**Vitis vinifera VIT_10s0071g00940 (Prolyl endopeptidase)**

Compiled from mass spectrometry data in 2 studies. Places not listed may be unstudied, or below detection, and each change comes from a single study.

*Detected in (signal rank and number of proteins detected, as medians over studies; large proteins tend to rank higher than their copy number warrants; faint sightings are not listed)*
leaf petiole: no. 2300 of 3900 (1 study)
leaf petiole (Vitis vinifera with Grapevine red blotch virus): no. 2400 of 4000 (1 study)

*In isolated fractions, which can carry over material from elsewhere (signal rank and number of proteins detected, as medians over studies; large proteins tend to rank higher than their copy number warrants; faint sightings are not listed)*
leaf, apoplastic fluid: no. 53 of 280 (1 study)